## UV-dependent capture of Escherichia coli lysate proteins by an Ap3A photoaffinity probe

Wild-type E. coli lysate was incubated with a non-hydrolysable Ap3A analogue carrying a diazirine photo-crosslinker and a desthiobiotin tag. Samples were either irradiated at 365 nm or kept in the dark before streptavidin capture and denaturing washes. Proteins enriched by irradiation were attached through a covalent crosslink.

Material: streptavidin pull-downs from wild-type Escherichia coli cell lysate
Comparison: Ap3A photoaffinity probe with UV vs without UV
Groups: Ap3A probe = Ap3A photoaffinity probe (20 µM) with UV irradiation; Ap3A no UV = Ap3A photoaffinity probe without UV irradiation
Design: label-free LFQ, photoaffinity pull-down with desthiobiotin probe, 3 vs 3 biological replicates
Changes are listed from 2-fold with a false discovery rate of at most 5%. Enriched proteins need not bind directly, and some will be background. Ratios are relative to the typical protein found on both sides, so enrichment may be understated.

Of 211 proteins tested, 15 were enriched.

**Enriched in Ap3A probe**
cpdB – 2',3'-cyclic-nucleotide 2'-phosphodiesterase/3'-nucleotidase | 260x, 3/3 agree
apt – Adenine phosphoribosyltransferase | 19x, 3/3 agree
tdh – L-threonine 3-dehydrogenase | 17x, 3/3 agree
pgk – Phosphoglycerate kinase | 16x, 3/3 agree
ackA – Acetate kinase | 14x, 3/3 agree
acs – Acetyl-coenzyme A synthetase | 13x, 3/3 agree
uxaB – Altronate oxidoreductase | 7.1x, 3/3 agree
cspC – Cold shock-like protein CspC | 7.1x, 3/3 agree
icd – Isocitrate dehydrogenase [NADP] | 6.8x, 3/3 agree
glf – UDP-galactopyranose mutase | 6.4x, 3/3 agree
glnS – Glutamine--tRNA ligase | 5.7x, 3/3 agree

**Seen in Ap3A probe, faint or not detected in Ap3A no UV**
ydcS – Bifunctional polyhydroxybutyrate synthase / ABC transporter periplasmic binding protein | 3/3 replicates
pqqL – Probable zinc protease PqqL | 3/3 replicates
tsaC – Threonylcarbamoyl-AMP synthase | 3/3 replicates
folC – Dihydrofolate synthase/folylpolyglutamate synthase | 3/3 replicates

The periplasmic 2',3'-cyclic-nucleotide phosphodiesterase/3'-nucleotidase CpdB shows by far the strongest UV dependence. Adenine phosphoribosyltransferase (apt), phosphoglycerate kinase, acetate kinase and acetyl-CoA synthetase also follow.